**TurboID proximity labeling with CGE1 in heat-stressed Chlamydomonas reinhardtii chloroplasts**

The chloroplast nucleotide exchange factor CGE1, partner of the stromal HSP70B chaperone, was fused to the biotin ligase TurboID and expressed in Chlamydomonas UVM4 cells. Cultures were shifted to 40 °C for one hour before lysis, and biotinylated proteins were purified on streptavidin. Lines carrying chloroplast-targeted mCherry-TurboID served as the reference for nonspecific labeling.

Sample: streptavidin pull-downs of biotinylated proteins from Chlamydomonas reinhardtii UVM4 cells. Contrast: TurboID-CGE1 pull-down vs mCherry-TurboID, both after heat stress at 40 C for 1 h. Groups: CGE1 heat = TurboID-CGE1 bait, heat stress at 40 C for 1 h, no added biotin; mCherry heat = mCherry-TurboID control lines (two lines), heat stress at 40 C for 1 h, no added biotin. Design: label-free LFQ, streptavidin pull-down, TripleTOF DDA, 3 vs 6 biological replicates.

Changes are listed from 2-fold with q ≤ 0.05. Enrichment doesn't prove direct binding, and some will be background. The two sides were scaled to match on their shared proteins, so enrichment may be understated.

Of 368 proteins tested, 4 were enriched.

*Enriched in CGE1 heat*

| Gene or accession | Description | Fold | Consistent replicates |
| --- | --- | --- | --- |
| CHLRE_06g250100v5 | Uncharacterized protein | 5.2× | 3/3 |
| Cre-1.g2716962.t1.p1 |  | 2.5× | 3/3 |
| CHLRE_03g201100v5 | AAA+ ATPase domain-containing protein | 2.2× | 3/3 |

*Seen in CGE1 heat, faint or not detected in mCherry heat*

| Gene | Replicates detected |
| --- | --- |
| CGE1 | 3/3 |

Besides the CGE1 bait, which was detected only in its own pull-downs, the enriched set includes an uncharacterized protein (CHLRE_06g250100v5) and an AAA+ ATPase domain protein. Because labeling with endogenous biotin accumulates before as well as during the heat treatment, enrichment here does not by itself show a stress-induced interaction.